Plasma metabolites of uninfected female C57BL/6 mice [1-346 of 692]

Female C57BL/6 mice, the most widely used laboratory strain, received a vehicle injection in place of Plasmodium chabaudi-infected red blood cells and were sampled on a range of days as controls. Their plasma was collected by cardiac puncture and profiled by untargeted gas and liquid chromatography–mass spectrometry. Unlike the other strains in the survey, these animals came from a different commercial supplier.

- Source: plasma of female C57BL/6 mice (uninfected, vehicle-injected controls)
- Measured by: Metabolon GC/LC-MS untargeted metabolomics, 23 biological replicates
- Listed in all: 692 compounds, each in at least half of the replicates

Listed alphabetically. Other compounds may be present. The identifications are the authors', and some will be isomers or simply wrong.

| molecule | seen in |
| --- | --- |
| 1,2,3-Benzenetriol sulfate | 23/23 |
| 1,5-Anhydroglucitol | 23/23 |
| 1-Carboxyethylisoleucine | 23/23 |
| 1-Carboxyethylleucine | 23/23 |
| 1-Carboxyethylphenylalanine | 23/23 |
| 1-Carboxyethyltyrosine | 23/23 |
| 1-Carboxyethylvaline | 23/23 |
| 1-Methyl-4-imidazoleacetic acid | 23/23 |
| 1-Methyl-5-imidazoleacetic acid | 23/23 |
| 1-Methyladenosine | 23/23 |
| 1-Methylhistamine | 23/23 |
| 1-Methylhistidine | 23/23 |
| 1-Methylinosine | 21/23 |
| 1-Methylnicotinamide | 23/23 |
| 1-Pyrroline-5-carboxylic acid | 21/23 |
| 1-Ribosylimidazoleacetic acid (tentative) | 23/23 |
| 12,13-DiHOME | 22/23 |
| 12-HEPE | 22/23 |
| 12-HETE | 23/23 |
| 13-HODE or 9-HODE | 23/23 |
| 14-HDoHE or 17-HDoHE | 22/23 |
| 16-Hydroxypalmitic acid | 23/23 |
| 18-Methylnonadecanoic acid | 16/23 |
| 2'-Deoxycytidine | 23/23 |
| 2'-Deoxyuridine | 23/23 |
| 2'-O-Methylcytidine | 23/23 |
| 2'-O-Methyluridine | 23/23 |
| 2,3-Dihydroxy-5-methylthio-4-pentenoic acid (tentative) | 23/23 |
| 2,3-Dihydroxyisovaleric acid | 23/23 |
| 2,6-Dihydroxybenzoic acid | 23/23 |
| 2,8-Quinolinediol sulfate | 23/23 |
| 2-(4-Hydroxyphenyl)propionic acid | 23/23 |
| 2-Aminoadipic acid | 23/23 |
| 2-Aminoheptanoic acid | 23/23 |
| 2-Aminooctanoic acid | 22/23 |
| 2-Aminophenol sulfate | 23/23 |
| 2-Butenoylglycine | 23/23 |
| 2-Furoylglycine | 16/23 |
| 2-Hydroxy-3-methylvaleric acid | 23/23 |
| 2-Hydroxyadipic acid | 23/23 |
| 2-Hydroxybutyric acid or 2-Hydroxyisobutyric acid | 23/23 |
| 2-Hydroxydecanoic acid | 23/23 |
| 2-Hydroxyglutaric acid | 23/23 |
| 2-Hydroxyisocaproic acid | 23/23 |
| 2-Hydroxyisovaleric acid | 23/23 |
| 2-Hydroxylauric acid | 23/23 |
| 2-Hydroxyoctanoic acid | 23/23 |
| 2-Hydroxypalmitic acid | 23/23 |
| 2-Hydroxyphenylacetic acid | 23/23 |
| 2-Hydroxystearic acid | 18/23 |
| 2-Isopropylmalic acid | 23/23 |
| 2-Methylbutyrylglycine | 21/23 |
| 2-Oxindole-3-acetic acid | 23/23 |
| 2-Oxoadipic acid | 23/23 |
| 2-Oxoarginine (tentative) | 23/23 |
| 2-Oxoglutaric acid | 23/23 |
| 2S,3R-Dihydroxybutyric acid | 21/23 |
| 3,4-Dihydroxybutyric acid | 23/23 |
| 3-(4-Hydroxyphenyl)lactic acid | 23/23 |
| 3-Acetylphenol sulfate | 13/23 |
| 3-Hydroxy-2-ethylpropionic acid | 23/23 |
| 3-Hydroxy-3-methylglutaric acid | 23/23 |
| 3-Hydroxyadipic acid (tentative) | 23/23 |
| 3-Hydroxybutyric acid | 21/23 |
| 3-Hydroxydecanoic acid | 23/23 |
| 3-Hydroxydodecanoic acid | 23/23 |
| 3-Hydroxyhexanoic acid | 23/23 |
| 3-Hydroxyisobutyric acid | 22/23 |
| 3-Hydroxyisovaleric acid | 23/23 |
| 3-Hydroxyoctanoic acid | 23/23 |
| 3-Hydroxyoleic acid (tentative) | 22/23 |
| 3-Hydroxypropylmercapturic acid | 23/23 |
| 3-Hydroxypyridine sulfate | 21/23 |
| 3-Hydroxysebacic acid | 22/23 |
| 3-Hydroxystearic acid | 21/23 |
| 3-Hydroxytetradecanoic acid | 23/23 |
| 3-Methoxytyrosine | 23/23 |
| 3-Methyl-2-oxobutanoic acid | 23/23 |
| 3-Methyl-2-oxopentanoic acid | 23/23 |
| 3-Methyladipic acid | 17/23 |
| 3-Methylcrotonylglycine | 23/23 |
| 3-Methylglutaconic acid | 23/23 |
| 3-Methylhistidine | 23/23 |
| 3-Phenylpropanoic acid | 23/23 |
| 3-Phosphoglyceric acid | 23/23 |
| 3-Ureidoisobutyric acid | 23/23 |
| 3-Ureidopropionic acid | 23/23 |
| 4-Acetamidobutanoic acid | 23/23 |
| 4-Allylphenol sulfate | 23/23 |
| 4-Ethylcatechol sulfate | 22/23 |
| 4-Ethylphenol glucuronide | 21/23 |
| 4-Ethylphenyl sulfate | 23/23 |
| 4-Guanidinobutanoic acid | 23/23 |
| 4-Hydroxybenzaldehyde | 14/23 |
| 4-Hydroxybutyric acid | 19/23 |
| 4-Hydroxycinnamic acid | 21/23 |
| 4-Hydroxycinnamic acid sulfate | 22/23 |
| 4-Hydroxyhippuric acid | 23/23 |
| 4-Hydroxyphenylacetic acid | 21/23 |
| 4-Hydroxyphenylacetic acid sulfate | 23/23 |
| 4-Hydroxyphenylpyruvic acid | 23/23 |
| 4-Methoxyphenol sulfate | 19/23 |
| 4-Methyl-2-oxopentanoic acid | 23/23 |
| 4-Methylcatechol sulfate | 23/23 |
| 4-Methylhexanoylglycine | 23/23 |
| 4-Pyridoxic acid | 23/23 |
| 4-Vinylphenol sulfate | 23/23 |
| 5'-Methylthioadenosine | 23/23 |
| 5,6-Dihydrouracil | 21/23 |
| 5,6-Dihydrouridine | 23/23 |
| 5-Hydroxyhexanoic acid | 21/23 |
| 5-Hydroxyindoleacetic acid | 23/23 |
| 5-Hydroxylysine | 20/23 |
| 5-Methyl-2'-deoxycytidine | 23/23 |
| 5-Methylcytidine | 22/23 |
| 5-Methyluridine | 23/23 |
| 6-beta-Hydroxylithocholic acid | 18/23 |
| 6-Hydroxyindole sulfate | 23/23 |
| 6-Oxopiperidine-2-carboxylic acid | 22/23 |
| 7-Ketodeoxycholic acid | 23/23 |
| 7-Methylguanine | 23/23 |
| 7alpha-Hydroxy-3-oxo-4-cholestenoic acid | 23/23 |
| 9,10-DiHOME | 23/23 |
| Adenine | 23/23 |
| Adenosine | 22/23 |
| Adipic acid | 23/23 |
| ADMA or SDMA | 23/23 |
| ADP-ribose | 23/23 |
| Alanine | 23/23 |
| Allantoin | 23/23 |
| alpha-Ketoglutaramate (tentative) | 23/23 |
| alpha-Tocopherol | 23/23 |
| AMP | 23/23 |
| Anserine | 23/23 |
| Arabinose | 12/23 |
| Arabitol or Xylitol | 23/23 |
| Arabonic acid or Xylonic acid | 23/23 |
| Arachidonic acid | 23/23 |
| Arginine | 23/23 |
| Argininic acid (tentative) | 18/23 |
| Asparagine | 23/23 |
| Aspartic acid | 23/23 |
| Azelaic acid | 23/23 |
| Benzoic acid | 23/23 |
| beta-Muricholic acid | 23/23 |
| beta-Sitosterol | 23/23 |
| Betaine | 23/23 |
| Bilirubin | 12/23 |
| Bilirubin (tentative) | 17/23 |
| Biliverdin | 23/23 |
| Biopterin | 22/23 |
| Butyrylglycine | 23/23 |
| C-Glycosyltryptophan | 23/23 |
| Caffeic acid sulfate | 23/23 |
| cAMP | 23/23 |
| Campesterol | 23/23 |
| CAR 10:0 | 18/23 |
| CAR 10:1 | 23/23 |
| CAR 12:0 | 23/23 |
| CAR 12:1 | 23/23 |
| CAR 14:0 | 23/23 |
| CAR 14:1 (tentative) | 23/23 |
| CAR 15:0 (tentative) | 22/23 |
| CAR 16:0 | 23/23 |
| CAR 16:0;OH | 23/23 |
| CAR 16:1 (tentative) | 23/23 |
| CAR 17:0 (tentative) | 21/23 |
| CAR 18:0 | 23/23 |
| CAR 18:0;DC (tentative) | 14/23 |
| CAR 18:1 | 23/23 |
| CAR 18:1;DC (tentative) | 23/23 |
| CAR 18:1;OH | 23/23 |
| CAR 18:2 (tentative) | 22/23 |
| CAR 18:3 (tentative) | 23/23 |
| CAR 20:0 (tentative) | 22/23 |
| CAR 20:1 (tentative) | 23/23 |
| CAR 20:2 (tentative) | 23/23 |
| CAR 20:3 (tentative) | 23/23 |
| CAR 20:4 | 23/23 |
| CAR 22:0 (tentative) | 23/23 |
| CAR 22:1 (tentative) | 12/23 |
| CAR 22:6 (tentative) | 17/23 |
| CAR 24:0 (tentative) | 23/23 |
| CAR 24:1 (tentative) | 22/23 |
| CAR 2:0 | 23/23 |
| CAR 3:0 | 23/23 |
| CAR 3:0;DC | 15/23 |
| CAR 4:0 | 23/23 |
| CAR 4:0;OH | 23/23 |
| CAR 5:0 | 23/23 |
| CAR 5:0;DC | 23/23 |
| CAR 6:0 | 23/23 |
| CAR 6:0;DC | 23/23 |
| CAR 6:0;OH | 23/23 |
| CAR 8:0 | 23/23 |
| CAR 8:0;DC | 22/23 |
| Carboxyethyl-GABA | 23/23 |
| Carnitine | 23/23 |
| Carnosine | 23/23 |
| Carotene diol | 22/23 |
| Catechol sulfate | 23/23 |
| Cer 17:1;O2/16:0 (tentative) | 19/23 |
| Cer 18:0;O2/16:0 | 23/23 |
| Cer 18:1;O2/16:0 | 23/23 |
| Cer 18:1;O2/18:0 (tentative) | 23/23 |
| Cer 18:1;O2/24:2 (tentative) | 23/23 |
| Cer 18:2;O2/22:0 (tentative) | 23/23 |
| Cer 38:1;O2 (tentative) | 23/23 |
| Cer 40:2;O2 (tentative) | 19/23 |
| Cholest-4-en-3-one | 23/23 |
| Cholesterol | 23/23 |
| Cholic acid | 23/23 |
| Choline | 23/23 |
| Cinnamoylglycine | 23/23 |
| Citric acid | 23/23 |
| Citrulline | 23/23 |
| CMPF (tentative) | 23/23 |
| Corticosterone | 23/23 |
| Creatine | 23/23 |
| Creatinine | 23/23 |
| Cystathionine | 19/23 |
| Cysteine | 23/23 |
| Cysteine-glutathione disulfide | 23/23 |
| Cystine | 23/23 |
| Cytidine | 23/23 |
| Cytosine | 23/23 |
| Daidzein | 23/23 |
| Daidzein 7-O-glucuronide | 21/23 |
| Daidzein sulfate | 23/23 |
| Deoxycarnitine | 23/23 |
| Deoxycholic acid | 23/23 |
| DG 14:0_18:1 or DG 16:0_16:1 (tentative) | 14/23 |
| DG 16:0_18:1 (tentative) | 23/23 |
| DG 16:0_18:2 (tentative) | 23/23 |
| DG 16:0_18:3 (tentative) | 18/23 |
| DG 16:0_20:4 (tentative) | 22/23 |
| DG 16:1_18:2 (tentative) | 23/23 |
| DG 16:1_18:2 or DG 16:0_18:3 (tentative) | 23/23 |
| DG 16:1_20:4 (tentative) | 22/23 |
| DG 18:0/20:4 (tentative) | 23/23 |
| DG 18:0_18:2 (tentative) | 19/23 |
| DG 18:1_18:1 (tentative) | 23/23 |
| DG 18:1_18:2 | 23/23 |
| DG 18:1_20:4 (tentative) | 23/23 |
| DG 18:2_18:2 (tentative) | 23/23 |
| DG 18:2_18:3 (tentative) | 23/23 |
| DG 18:2_20:4 (tentative) | 23/23 |
| DG 18:2_22:6 (tentative) | 23/23 |
| DHA | 23/23 |
| Dihydrobiopterin | 23/23 |
| Dihydrocaffeic acid sulfate | 20/23 |
| Dihydroferulic acid sulfate | 19/23 |
| Dihydroorotic acid | 21/23 |
| Dihydrothymine | 22/23 |
| Dimethyl sulfone | 23/23 |
| Dimethylglycine | 23/23 |
| Docosanedioic acid | 23/23 |
| Dodecanedioic acid | 23/23 |
| Ectoine | 18/23 |
| Eicosanedioic acid | 23/23 |
| EPA | 23/23 |
| Equol glucuronide | 23/23 |
| Equol sulfate | 23/23 |
| Ergothioneine | 23/23 |
| Erythritol | 16/23 |
| Erythronic acid (tentative) | 23/23 |
| Ethyl glucuronide | 15/23 |
| Ethylmalonic acid | 23/23 |
| FA 10:0 | 23/23 |
| FA 10:1 (tentative) | 23/23 |
| FA 11:1 | 23/23 |
| FA 12:0 | 23/23 |
| FA 12:2 (tentative) | 23/23 |
| FA 14:1 | 23/23 |
| FA 14:2 (tentative) | 23/23 |
| FA 16:1;DC (tentative) | 23/23 |
| FA 16:2 | 23/23 |
| FA 17:0 | 23/23 |
| FA 17:1 | 23/23 |
| FA 18:3 | 23/23 |
| FA 19:0 | 23/23 |
| FA 19:1 | 23/23 |
| FA 20:0 | 23/23 |
| FA 20:1 | 23/23 |
| FA 20:2 | 23/23 |
| FA 20:3 | 23/23 |
| FA 22:1 | 23/23 |
| FA 22:2 | 23/23 |
| FA 22:3 | 14/23 |
| FA 22:4 | 23/23 |
| FA 22:5 | 23/23 |
| FA 24:6 | 23/23 |
| FA 6:0 | 23/23 |
| FA 7:1;DC (tentative) | 22/23 |
| FA 8:0 | 23/23 |
| FAD | 23/23 |
| Ferulic acid | 22/23 |
| Ferulic acid 4-sulfate | 23/23 |
| Formiminoglutamic acid | 23/23 |
| Fructose | 23/23 |
| Fumaric acid | 23/23 |
| Galactonic acid | 23/23 |
| gamma-Glutamyl-epsilon-lysine | 17/23 |
| gamma-Glutamylalanine | 17/23 |
| gamma-Glutamylcitrulline (tentative) | 23/23 |
| gamma-Glutamylglutamic acid | 23/23 |
| gamma-Glutamylglutamine | 23/23 |
| gamma-Glutamylglycine | 23/23 |
| gamma-Glutamylhistidine | 23/23 |
| gamma-Glutamylisoleucine (tentative) | 23/23 |
| gamma-Glutamylleucine | 23/23 |
| gamma-Glutamyllysine | 23/23 |
| gamma-Glutamylmethionine | 23/23 |
| gamma-Glutamylphenylalanine | 22/23 |
| gamma-Glutamylthreonine | 23/23 |
| gamma-Glutamyltryptophan | 22/23 |
| gamma-Glutamyltyrosine | 23/23 |
| gamma-Glutamylvaline | 23/23 |
| gamma-Tocopherol or beta-Tocopherol | 22/23 |
| Genistein | 22/23 |
| Genistein glucuronide (tentative) | 22/23 |
| Genistein sulfate (tentative) | 23/23 |
| Gentisic acid | 23/23 |
| Gluconic acid | 23/23 |
| Glucose | 23/23 |
| Glucuronic acid | 23/23 |
| Glutamic acid | 23/23 |
| Glutamine | 23/23 |
| Glutaric acid | 23/23 |
| Glutathione disulfide | 23/23 |
| Glyceric acid | 23/23 |
| Glycerol | 23/23 |
| Glycerol 3-phosphate | 23/23 |
| Glycerophosphocholine | 23/23 |
| Glycerophosphoethanolamine | 23/23 |
| Glycerophosphoglycerol | 23/23 |
| Glycine | 23/23 |
| Glycitein sulfate | 23/23 |
| Glycolic acid | 23/23 |
| Guaiacol sulfate | 20/23 |
| Guanidoacetic acid | 23/23 |
| Guanosine | 15/23 |
| Gulonic acid (tentative) | 23/23 |
| Heme | 23/23 |
| Hercynine (tentative) | 16/23 |
| Hexadecanedioic acid | 23/23 |

The list spans central metabolism (citric acid cycle intermediates, amino acids, urea cycle metabolites), many acylcarnitines and complex lipids, and dietary isoflavones from soy-containing chow. Itaconic acid, an immunometabolite made by activated macrophages, is among the detected compounds.